Title: Trafficking protein particle complex subunit 5 (Trappc5) in Rattus norvegicus [B0BNE3]

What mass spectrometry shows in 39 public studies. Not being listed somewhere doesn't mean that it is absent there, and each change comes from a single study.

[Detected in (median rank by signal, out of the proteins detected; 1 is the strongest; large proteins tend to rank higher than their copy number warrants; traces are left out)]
• cerebral cortex — #1100 of 3900 (1 study)
• testis — #1600 of 5600 (1 study)
• cerebellum molecular layer — #1600 of 5100 (1 study)
• NR8383 cells — #1700 of 6000 (1 study)
• spermatids — #1500 of 4200 (1 study)
• hippocampus — #2100 of 6800 (4 studies, 1700 to 2600)
• medial prefrontal cortex — #1700 of 4500 (1 study)
• right ventricle — #2100 of 5300 (1 study)
• left ventricle — #2100 of 5400 (1 study)
• right atrium — #2200 of 5700 (1 study)
• kidney — #2500 of 7300 (3 studies, 2000 to 3900)
• cerebellar white matter — #2000 of 4900 (1 study)
• INS-1E cells — #3000 of 10000 (1 study)
• skeletal muscle — #1800 of 3400 (1 study)
• PC12 cells — #1900 of 3900 (1 study)
• left atrium — #2300 of 5600 (1 study)
• liver — #2300 of 5200 (2 studies, 2200 to 2300)
• prostate — #2000 of 3900 (1 study)
• spermatocytes — #2200 of 4300 (1 study)
• glomerulus — #2600 of 6200 (1 study)
• brain — #2100 of 3900 (3 studies, 2100 to 3000)
• heart — #2300 of 4600 (5 studies, 1300 to 2800)
• nucleus accumbens — #2600 of 5900 (2 studies, 2100 to 3200)
• trigeminal ganglion — #2400 of 4800 (1 study)
• medial amygdala — #2500 of 4500 (1 study)
• cultured neuronal cells — #2900 of 6300 (1 study)
• kidney tubules — #2900 of 5900 (1 study)
• Sertoli cells — #2500 of 4400 (1 study)
• heart left ventricle — #2400 of 3900 (1 study)
• neurointermediate lobe of pituitary — #3400 of 7400 (2 studies, 2800 to 4000)
• primitive heart tube — #3400 of 7100 (1 study)
• heart primordium — #3500 of 7200 (1 study)
• bone marrow mesenchymal stromal cells — #3800 of 7300 (1 study)
• frontal cortex — #3700 of 6700 (1 study)
• lung — #4100 of 7600 (2 studies, 1900 to 6300)

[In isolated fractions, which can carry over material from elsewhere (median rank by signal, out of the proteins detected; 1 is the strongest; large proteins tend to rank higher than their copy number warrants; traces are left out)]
• brain, synaptic vesicles — #240 of 2300 (2 studies, 190 to 280)
• INS-1E cells, cytoplasm — #1700 of 6800 (1 study)

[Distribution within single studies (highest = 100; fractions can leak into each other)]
• fractions of INS-1E cells: cytoplasm 100, nucleus 45, whole 44, membranes 44

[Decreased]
• angiotumoroid (tumor cells plus microvascular fragments) vs tumor cell spheroid, in angiotumoroids of primary rat breast tumor cells co-cultured with adipose-derived microvascular fragments in low-attachment culture vs spheroids of primary rat breast tumor cells grown in low-attachment culture: 1.7× (n=4)

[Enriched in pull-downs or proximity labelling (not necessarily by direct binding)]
• AKAP2 immunoprecipitation vs control IgG, in anti-AKAP2 immunoprecipitations from primary rat cardiac fibroblasts: quantified only in AKAP2 IP (n=3)

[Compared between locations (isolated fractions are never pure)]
• synaptic vesicle fraction vs synaptosome fraction, in Rattus norvegicus brain: 16× higher (n=3)
• cytoplasm vs total lysate, in Rattus norvegicus INS-1E cells: 1.7× higher (n=3)